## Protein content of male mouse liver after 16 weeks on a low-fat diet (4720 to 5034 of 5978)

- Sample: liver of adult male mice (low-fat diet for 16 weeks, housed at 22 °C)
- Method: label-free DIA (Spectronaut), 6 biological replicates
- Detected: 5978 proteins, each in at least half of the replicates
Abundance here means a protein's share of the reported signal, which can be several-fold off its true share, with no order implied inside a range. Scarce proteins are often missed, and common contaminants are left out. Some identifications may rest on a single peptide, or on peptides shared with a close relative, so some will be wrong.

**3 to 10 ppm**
- Alanine--tRNA ligase, mitochondrial (Aars2) [Q14CH7]
- L-aminoadipate-semialdehyde dehydrogenase-phosphopantetheinyl transferase (Aasdhppt) [Q9CQF6]
- Alpha-actinin-2 (Actn2) [Q9JI91]
- Uncharacterized aarF domain-containing protein kinase 5 (Adck5) [Q80V03]
- N(4)-(beta-N-acetylglucosaminyl)-L-asparaginase (Aga) [Q64191]
- Alkyldihydroxyacetonephosphate synthase, peroxisomal (Agps) [Q8C0I1]
- Ankyrin repeat and MYND domain-containing protein 2 (Ankmy2) [Q3TPE9]
- Amyloid beta A4 precursor protein-binding family B member 1-interacting protein (Apbb1ip) [Q8R5A3]
- Amyloid beta precursor like protein 2 (Aplp2) [Q06335]
- Damage-control phosphatase ARMT1 (Armt1) [A6H630]
- Plasma membrane calcium-transporting ATPase 4 (Atp2b4) [Q6Q477]
- Late secretory pathway protein AVL9 homolog (Avl9) [Q80U56]
- B-cell CLL/lymphoma 7 protein family member A (Bcl7a) [Q9CXE2]
- Biogenesis of lysosome-related organelles complex 1 subunit 3 (Bloc1s3) [Q5U5M8]
- BCL2/adenovirus E1B 19 kDa protein-interacting protein 3 (Bnip3) [O55003]
- Bcl-2-related ovarian killer protein (Bok) [O35425]
- Pre-mRNA-processing factor 17 (Cdc40) [Q9DC48]
- Cyclin-dependent kinase 18 (Cdk18) [Q04899]
- CLIP-associating protein 1 (Clasp1) [Q80TV8]
- Chloride channel protein 2 (Clcn2) [Q9R0A1]
- Tetranectin (Clec3b) [P43025]
- Conserved oligomeric Golgi complex subunit 1 (Cog1) [Q9Z160]
- Conserved oligomeric Golgi complex subunit 2 (Cog2) [Q921L5]
- Conserved oligomeric Golgi complex subunit 7 (Cog7) [Q3UM29]
- Cytoplasmic polyadenylation element-binding protein 2 (Cpeb2) [Q812E0]
- Carboxypeptidase N catalytic chain (Cpn1) [Q9JJN5]
- Homeobox protein cut-like 1 (Cux1) [P53564]
- Pre-mRNA-splicing factor CWC22 homolog (Cwc22) [Q8C5N3]
- CWF19-like protein 2 (Cwf19l2) [Q8BG79]
- Probable ATP-dependent RNA helicase DDX27 (Ddx27) [Q921N6]
- Probable ATP-dependent RNA helicase DDX41 (Ddx41) [Q91VN6]
- ATP-dependent RNA helicase DDX54 (Ddx54) [Q8K4L0]
- DENN domain-containing protein 5B (Dennd5b) [A2RSQ0]
- Exosome complex exonuclease RRP44 (Dis3) [Q9CSH3]
- DnaJ homolog subfamily C member 30, mitochondrial (Dnajc30) [P59041]
- Dedicator of cytokinesis protein 8 (Dock8) [Q8C147]
- Deoxyhypusine hydroxylase (Dohh) [Q99LN9]
- tRNA-dihydrouridine(47) synthase [NAD(P)(+)]-like (Dus3l) [Q91XI1]
- Enhancer of mRNA-decapping protein 3 (Edc3) [Q8K2D3]
- Fibroblast growth factor 1 (Fgf1) [P61148]
- Formin-like protein 2 (Fmnl2) [A2APV2]
- Formin-binding protein 1-like (Fnbp1l) [Q8K012]
- Fibronectin type III domain-containing protein 3B (Fndc3b) [Q6NWW9]
- GDP-mannose 4,6 dehydratase (Gmds) [Q8K0C9]
- Glucosamine-6-phosphate deaminase 2 (Gnpda2) [Q9CRC9]
- Golgin subfamily A member 3 (Golga3) [P55937]
- G-patch domain and KOW motifs-containing protein (Gpkow) [Q56A08]
- Gasdermin-E (Gsdme) [Q9Z2D3]
- GTP-binding protein 8 (Gtpbp8) [Q9CY28]
- Tyrosine-protein kinase HCK (Hck) [P08103]
- DNA helicase B (Helb) [Q6NVF4]
- Hepatocyte growth factor activator serine protease (Hgfac) [Q9R098]
- Huntingtin-interacting protein 1-related protein (Hip1r) [Q9JKY5]
- High mobility group protein 20A (Hmg20a) [Q9DC33]
- Hyccin 2 (Hycc2) [Q8C729]
- Phosphatidylinositol 3,4,5-trisphosphate 5-phosphatase 2 (Inppl1) [Q6P549]
- Integrator complex subunit 13 (IntS13) [Q8QZV7]
- Integrator complex subunit 8 (Ints8) [Q80V86]
- Importin-11 (Ipo11) [Q8K2V6]
- Integrin alpha-8 (Itga8) [A2ARA8]
- Histone-lysine N-methyltransferase 2D (Kmt2d) [Q6PDK2]
- KRR1 small subunit processome component homolog (Krr1) [Q8BGA5]
- Lymphocyte cytosolic protein 2 (Lcp2) [Q60787]
- Protein LSM14 homolog B (Lsm14b) [Q8CGC4]
- Leucine zipper transcription factor-like protein 1 (Lztfl1) [Q9JHQ5]
- Transcription factor MafG (Mafg) [O54790]
- Mitogen-activated protein kinase kinase kinase kinase 5 (Map4k5) [Q8BPM2]
- Mannan-binding lectin serine protease 1 (Masp1) [P98064]
- Methionine aminopeptidase 1D, mitochondrial (Metap1d) [Q9CPW9]
- E3 ubiquitin-protein ligase MIB1 (Mib1) [Q80SY4]
- Mixed lineage kinase domain-like protein (Mlkl) [Q9D2Y4]
- Vacuolar fusion protein MON1 homolog A (Mon1a) [Q6PDG8]
- Small ribosomal subunit protein uS12m (Mrps12) [O35680]
- Macrophage scavenger receptor types I and II (Msr1) [P30204]
- Mitochondrial fission regulator 1 (Mtfr1) [Q99MB2]
- Mevalonate kinase (Mvk) [Q9R008]
- N-alpha-acetyltransferase 20 (Naa20) [P61600]
- N-acetylated-alpha-linked acidic dipeptidase 2 (Naalad2) [Q9CZR2]
- Neutrophil cytosol factor 4 (Ncf4) [P97369]
- Negative elongation factor B (Nelfb) [Q8C4Y3]
- Protein Niban 2 (Niban2) [Q8R1F1]
- 60S ribosome subunit biogenesis protein NIP7 homolog (Nip7) [Q9CXK8]
- 5'-nucleotidase domain-containing protein 3 (Nt5dc3) [Q3UHB1]
- OTU domain-containing protein 4 (Otud4) [B2RRE7]
- Esterase OVCA2 (Ovca2) [Q9D7E3]
- Prolyl 4-hydroxylase subunit alpha-1 (P4ha1) [Q60715]
- Sister chromatid cohesion protein PDS5 homolog A (Pds5a) [Q6A026]
- Type 1 phosphatidylinositol 4,5-bisphosphate 4-phosphatase (Pip4p1) [Q3TWL2]
- Serine/threonine-protein kinase N2 (Pkn2) [Q8BWW9]
- Pleckstrin homology domain-containing family F member 1 (Plekhf1) [Q3TB82]
- Podocalyxin (Podxl) [Q9R0M4]
- Protein O-glucosyltransferase 1 (Poglut1) [Q8BYB9]
- DNA-directed RNA polymerase II subunit RPB11 (Polr2j) [O08740]
- DNA-directed RNA polymerase III subunit RPC2 (Polr3b) [P59470]
- Serine/threonine-protein phosphatase 1 regulatory subunit 10 (Ppp1r10) [Q80W00]
- E3 ubiquitin-protein ligase PPP1R11 (Ppp1r11) [Q8K1L5]
- Calcineurin subunit B type 1 (Ppp3r1) [Q63810]
- Tyrosine-protein phosphatase non-receptor type 12 (Ptpn12) [P35831]
- Peroxidasin homolog (Pxdn) [Q3UQ28]
- Ashwin (Q922M7)
- Glutaminyl-peptide cyclotransferase-like protein (Qpctl) [Q8BH73]
- Ras-related protein Rab-30 (Rab30) [Q923S9]
- Rab GTPase-binding effector protein 2 (Rabep2) [Q91WG2]
- Double-strand-break repair protein rad21 homolog (Rad21) [Q61550]
- Ras association domain-containing protein 8 (Rassf8) [Q8CJ96]
- Retinoblastoma-binding protein 5 (Rbbp5) [Q8BX09]
- RNA-binding protein 15 (Rbm15) [Q0VBL3]
- RAB11-binding protein RELCH (Relch) [Q148V7]
- Ral guanine nucleotide dissociation stimulator-like 3 (Rgl3) [Q3UYI5]
- Chaperone Ric-8A (Ric8a) [Q3TIR3]
- E3 ubiquitin-protein ligase RNF31 (Rnf31) [Q924T7]
- Arginine/serine-rich coiled-coil protein 2 (Rsrc2) [A2RTL5]
- Histone deacetylase complex subunit SAP30L (Sap30l) [Q5SQF8]
- 45 kDa calcium-binding protein (Sdf4) [Q61112]
- SH3 domain-binding protein 2 (Sh3bp2) [Q06649]
- Sialoadhesin (Siglec1) [Q62230]
- Serine/threonine-protein kinase SIK3 (Sik3) [Q6P4S6]
- Solute carrier family 25 member 47 (Slc25a47) [Q6IS41]
- SWI/SNF-related matrix-associated actin-dependent regulator of chromatin subfamily D member 2 (Smarcd2) [Q99JR8]
- Sphingomyelin phosphodiesterase (Smpd1) [Q04519]
- Gamma-2-syntrophin (Sntg2) [Q925E0]
- SRSF protein kinase 1 (Srpk1) [O70551]
- Signal transducer and transcription activator 6 (Stat6) [P52633]
- STE20-related kinase adapter protein beta (Stradb) [Q8K4T3]
- Transcription elongation factor SPT6 (Supt6h) [Q62383]
- Tubulin-specific chaperone E (Tbce) [Q8CIV8]
- Serine/threonine-protein kinase TBK1 (Tbk1) [Q9WUN2]
- Dimethyladenosine transferase 1, mitochondrial (Tfb1m) [Q8JZM0]
- Thymocyte nuclear protein 1 (Thyn1) [Q91YJ3]
- Transmembrane protein 176A (Tmem176a) [Q9DCS1]
- Tenascin (Tnc) [Q80YX1]
- Three-prime repair exonuclease 1 (Trex1) [Q91XB0]
- E3 ubiquitin-protein ligase TRIM21 (Trim21) [Q62191]
- E3 ubiquitin-protein ligase TRIP12 (Trip12) [G5E870]
- Mitochondrial tRNA-specific 2-thiouridylase 1 (Trmu) [Q9DAT5]
- Ubiquitin-associated domain-containing protein 2 (Ubac2) [Q8R1K1]
- (E3-independent) E2 ubiquitin-conjugating enzyme UBE2O (Ube2o) [Q6ZPJ3]
- Ubiquilin-4 (Ubqln4) [Q99NB8]
- Uridine-cytidine kinase-like 1 (Uckl1) [Q91YL3]
- Ubiquitin carboxyl-terminal hydrolase 33 (Usp33) [Q8R5K2]
- USP6 N-terminal-like protein (Usp6nl) [Q80XC3]
- Ubiquitin carboxyl-terminal hydrolase 8 (Usp8) [Q80U87]
- Vascular non-inflammatory molecule 3 (Vnn3) [Q9QZ25]
- Vacuolar protein sorting-associated protein 18 homolog (Vps18) [Q8R307]
- Vacuolar protein sorting-associated protein 51 homolog (Vps51) [Q3UVL4]
- Serine/threonine-protein kinase VRK3 (Vrk3) [Q8K3G5]
- Tryptophan--tRNA ligase, mitochondrial (Wars2) [Q9CYK1]
- WD repeat-containing protein 46 (Wdr46) [Q9Z0H1]
- WD repeat-containing protein 91 (Wdr91) [Q7TMQ7]
- Zinc finger and BTB domain-containing protein 7B (Zbtb7b) [Q64321]
- Zinc finger CCCH domain-containing protein 18 (Zc3h18) [Q0P678]
- Cytoplasmic 60S subunit biogenesis factor ZNF622 (Znf622) [Q91VY9]
- Zinc finger protein ZPR1 (Zpr1) [Q62384]
- Centromere/kinetochore protein zw10 homolog (Zw10) [O54692]

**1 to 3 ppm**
- Monoacylglycerol lipase ABHD2 (Abhd2) [Q9QXM0]
- Adhesion G protein-coupled receptor L2 (Adgrl2) [Q8JZZ7]
- Protein ELYS (Ahctf1) [Q8CJF7]
- Adenylate kinase isoenzyme 1 (Ak1) [Q9R0Y5]
- A-kinase anchor protein 10, mitochondrial (Akap10) [O88845]
- Polyunsaturated fatty acid lipoxygenase ALOX12 (Alox12) [P39655]
- Ankyrin repeat domain-containing protein 46 (Ankrd46) [Q8BTZ5]
- ADP-ribosylation factor 2 (Arf2) [Q8BSL7]
- AT-rich interactive domain-containing protein 1A (Arid1a) [A2BH40]
- Armadillo repeat-containing protein 6 (Armc6) [Q8BNU0]
- Armadillo repeat-containing protein 8 (Armc8) [Q9DBR3]
- Ecto-ADP-ribosyltransferase 4 (Art4) [Q9CRA0]
- Set1/Ash2 histone methyltransferase complex subunit ASH2 (Ash2l) [Q91X20]
- Bridge-like lipid transfer protein family member 3B (Bltp3b) [A2RSJ4]
- BLOC-1-related complex subunit 7 (Borcs7) [Q9CRC6]
- C1GALT1-specific chaperone 1 (C1galt1c1) [Q9JMG2]
- Calmodulin-regulated spectrin-associated protein 3 (Camsap3) [Q80VC9]
- Coiled-coil domain-containing protein 50 (Ccdc50) [Q810U5]
- Cell division cycle protein 16 homolog (Cdc16) [Q8R349]
- Ceramide transfer protein (Cert1) [Q9EQG9]
- Centrin-2 (Cetn2) [Q9R1K9]
- Cilia- and flagella-associated protein 20 (Cfap20) [Q8BTU1]
- CGG triplet repeat-binding protein 1 (Cggbp1) [Q8BHG9]
- Charged multivesicular body protein 7 (Chmp7) [Q8R1T1]
- C-type lectin domain family 1 member B (Clec1b) [Q9JL99]
- C-type lectin domain family 2 member D (Clec2d) [Q91V08]
- Protein CLN8 (Cln8) [Q9QUK3]
- Crooked neck-like protein 1 (Crnkl1) [P63154]
- Cytoplasmic tRNA 2-thiolation protein 2 (Ctu2) [Q3U308]
- Steroid 17-alpha-hydroxylase/17,20 lyase (Cyp17a1) [P27786]
- Cytochrome P450 4F3 (Cyp4f3) [Q99N16]
- Dynactin subunit 6 (Dctn6) [Q9WUB4]
- DCN1-like protein 2 (Dcun1d2) [Q8BZJ7]
- DENN domain-containing protein 1A (Dennd1a) [Q8K382]
- Diacylglycerol O-acyltransferase 2 (Dgat2) [Q9DCV3]
- DnaJ homolog subfamily C member 16 (Dnajc16) [Q80TN4]
- Dysbindin (Dtnbp1) [Q91WZ8]
- Enhancer of mRNA-decapping protein 4 (Edc4) [Q3UJB9]
- Elongator complex protein 4 (Elp4) [Q9ER73]
- Mammalian ependymin-related protein 1 (Epdr1) [Q99M71]
- GTPase Era, mitochondrial (Eral1) [Q9CZU4]
- Endothelial cell-selective adhesion molecule (Esam) [Q925F2]
- Nuclease EXOG, mitochondrial (Exog) [Q8C163]
- Exosome complex component RRP40 (Exosc3) [Q7TQK4]
- Tumor necrosis factor receptor superfamily member 6 (Fas) [P25446]
- Ficolin-1 (Fcn1) [O70165]
- FH1/FH2 domain-containing protein 1 (Fhod1) [Q6P9Q4]
- Focadhesin (Focad) [A2AKG8]
- Folylpolyglutamate synthase, mitochondrial (Fpgs) [P48760]
- Gem-associated protein 5 (Gemin5) [Q8BX17]
- G-protein coupled receptor family C group 5 member C (Gprc5c) [Q8K3J9]
- Transcription initiation factor IIB (Gtf2b) [P62915]
- General transcription factor IIE subunit 1 (Gtf2e1) [Q9D0D5]
- General transcription factor 3C polypeptide 4 (Gtf3c4) [Q8BMQ2]
- Glycogen [starch] synthase, muscle (Gys1) [Q9Z1E4]
- Hepatoma-derived growth factor-related protein 3 (Hdgfl3) [Q9JMG7]
- HEAT repeat-containing protein 3 (Heatr3) [Q8BQM4]
- Methyltransferase HEMK2 (Hemk2) [Q6SKR2]
- Hexokinase-2 (Hk2) [O08528]
- Homer protein homolog 2 (Homer2) [Q9QWW1]
- Protein Hook homolog 1 (Hook1) [Q8BIL5]
- Protein Hook homolog 2 (Hook2) [Q7TMK6]
- Heat shock 70 kDa protein 12A (Hspa12a) [Q8K0U4]
- Huntingtin (Htt) [P42859]
- Integrin-linked kinase-associated serine/threonine phosphatase 2C (Ilkap) [Q8R0F6]
- Protein ILRUN (Ilrun) [Q3TT38]
- Inverted formin-2 (Inf2) [Q0GNC1]
- Type II inositol 1,4,5-trisphosphate 5-phosphatase (Inpp5b) [Q8K337]
- Integrator complex subunit 5 (Ints5) [Q8CHT3]
- Interferon regulatory factor 6 (Irf6) [P97431]
- Integrin alpha-M (Itgam) [P05555]
- Integrin beta-2 (Itgb2) [P11835]
- Integrin beta-5 (Itgb5) [O70309]
- KH domain-containing, RNA-binding, signal transduction-associated protein 3 (Khdrbs3) [Q9R226]
- Laminin subunit alpha-5 (Lama5) [Q61001]
- Octanoyl-[acyl-carrier-protein]:protein N-octanoyltransferase LIPT2, mitochondrial (Lipt2) [Q9D009]
- Latexin (Lxn) [P70202]
- Mannan-binding lectin serine protease 2 (Masp2) [Q91WP0]
- Methyl-CpG-binding domain protein 2 (Mbd2) [Q9Z2E1]
- 7SK snRNA methylphosphate capping enzyme (Mepce) [Q8K3A9]
- Mitochondrial dynamics protein MID51 (Mief1) [Q8BGV8]
- Misshapen-like kinase 1 (Mink1) [Q9JM52]
- Myeloid cell nuclear differentiation antigen-like protein (Mndal) [D0QMC3]
- Multiple PDZ domain protein (Mpdz) [Q8VBX6]
- Mitochondrial ribosome-associated GTPase 1 (Mtg1) [Q8R2R6]
- Diphosphomevalonate decarboxylase (Mvd) [Q99JF5]
- RNA cytidine acetyltransferase (Nat10) [Q8K224]
- Nuclear receptor corepressor 2 (Ncor2) [Q9WU42]
- Nucleoporin NDC1 (Ndc1) [Q8VCB1]
- N-terminal EF-hand calcium-binding protein 1 (Necab1) [Q8BG18]
- Negative elongation factor E (Nelfe) [P19426]
- Polynucleotide 5'-hydroxyl-kinase NOL9 (Nol9) [Q3TZX8]
- Nuclear receptor-binding factor 2 (Nrbf2) [Q8VCQ3]
- NudC domain-containing protein 3 (Nudcd3) [Q8R1N4]
- Ig kappa chain V-V region MOPC 149 (P01636)
- RNA polymerase II-associated factor 1 homolog (Paf1) [Q8K2T8]
- Bifunctional 3'-phosphoadenosine 5'-phosphosulfate synthase 1 (Papss1) [Q60967]
- Protein mono-ADP-ribosyltransferase PARP14 (Parp14) [Q2EMV9]
- Phosducin-like protein (Pdcl) [Q9DBX2]
- Platelet endothelial cell adhesion molecule (Pecam1) [Q08481]
- Phosphorylated adapter RNA export protein (Phax) [Q9JJT9]
- Phosphatidylinositol 4,5-bisphosphate 3-kinase catalytic subunit beta isoform (Pik3cb) [Q8BTI9]
- Phospholipid scramblase 3 (Plscr3) [Q9JIZ9]
- Plexin-B1 (Plxnb1) [Q8CJH3]
- DNA-directed RNA polymerase II subunit RPB1 (Polr2a) [P08775]
- Serine/threonine-protein phosphatase 4 regulatory subunit 1 (Ppp4r1) [Q8K2V1]
- Prospero homeobox protein 1 (Prox1) [P48437]
- Pseudouridylate synthase 1 homolog (Pus1) [Q9WU56]
- Periodic tryptophan protein 1 homolog (Pwp1) [Q99LL5]
- PX domain-containing protein kinase-like protein (Pxk) [Q8BX57]
- Mitochondrial protein C2orf69 homolog (Q9D9H8)
- Glutamyl-tRNA(Gln) amidotransferase subunit A, mitochondrial (Qrsl1) [Q9CZN8]
- Rab GTPase-activating protein 1-like (Rabgap1l) [A6H6A9]
- RNA guanine-N7 methyltransferase activating subunit (Ramac) [Q9CQY2]
- RNA binding protein fox-1 homolog 2 (Rbfox2) [Q8BP71]
- RNA-binding protein 42 (Rbm42) [Q91V81]
- Replication factor C subunit 1 (Rfc1) [P35601]
- Man(5)GlcNAc(2)-PP-dolichol translocation protein RFT1 (Rft1) [Q8C3B8]
- Rhophilin-2 (Rhpn2) [Q8BWR8]
- Protein XRP2 (Rp2) [Q9EPK2]
- Ribose-5-phosphate isomerase (Rpia) [P47968]
- Ribosomal protein S6 kinase beta-2 (Rps6kb2) [Q9Z1M4]
- Regulatory-associated protein of mTOR (Rptor) [Q8K4Q0]
- Replication termination factor 2 (Rtf2) [Q99K95]
- Protein Shroom2 (Shroom2) [A2ALU4]
- Paired amphipathic helix protein Sin3a (Sin3a) [Q60520]
- Mitochondrial glutathione transporter SLC25A40 (Slc25a40) [Q8BGP6]
- Ferroportin (Slc40a1) [Q9JHI9]
- Survival of motor neuron-related-splicing factor 30 (Smndc1) [Q8BGT7]
- Sphingomyelin phosphodiesterase 3 (Smpd3) [Q9JJY3]
- Polyprenal reductase (Srd5a3) [Q9WUP4]
- SLIT-ROBO Rho GTPase-activating protein 2 (Srgap2) [Q91Z67]
- Serine/threonine-protein kinase 3 (Stk3) [Q9JI10]
- Syntaxin-6 (Stx6) [Q9JKK1]
- TGF-beta-activated kinase 1 and MAP3K7-binding protein 2 (Tab2) [Q99K90]
- Protein TASOR 2 (Tasor2) [Q5DTT3]
- TBC1 domain family member 9B (Tbc1d9b) [Q5SVR0]
- Testis development-related protein (Tdrp) [Q8C5P7]
- Transforming growth factor-beta receptor-associated protein 1 (Tgfbrap1) [Q3UR70]
- Thy-1 membrane glycoprotein (Thy1) [P01831]
- E3 ubiquitin-protein ligase TM129 (Tmem129) [Q8K304]
- Transmembrane protein 209 (Tmem209) [Q8BRG8]
- Mechanosensitive cation channel TMEM63B (Tmem63b) [Q3TWI9]
- Transmembrane protein 70, mitochondrial (Tmem70) [Q921N7]
- Troponin I, fast skeletal muscle (Tnni2) [P13412]
- Protein-tyrosine sulfotransferase 2 (Tpst2) [O88856]
- Trafficking protein particle complex subunit 9 (Trappc9) [Q3U0M1]
- E3 ubiquitin-protein ligase TRIM56 (Trim56) [Q80VI1]
- NEDD8-conjugating enzyme UBE2F (Ube2f) [Q9CY34]
- UBX domain-containing protein 7 (Ubxn7) [Q6P5G6]
- UDP-glucuronosyltransferase 1-2 (Ugt1a2) [P70691]
- Ubiquinol-cytochrome c reductase complex assembly factor 4 (Uqcc4) [Q6RUT7]
- Vesicle-associated membrane protein 3 (Vamp3) [P63024]
- Intermembrane lipid transfer protein VPS13A (Vps13a) [Q5H8C4]
- Vacuolar protein sorting-associated protein 41 homolog (Vps41) [Q5KU39]
- Wings apart-like protein homolog (Wapl) [Q65Z40]
- WD repeat-containing protein 7 (Wdr7) [Q920I9]
- Zinc finger C3HC-type protein 1 (Zc3hc1) [Q80YV2]
- AN1-type zinc finger protein 1 (Zfand1) [Q8BFR6]
- Zinc fingers and homeoboxes protein 1 (Zhx1) [P70121]
- Zinc finger protein 22 (Znf22) [Q9ERU3]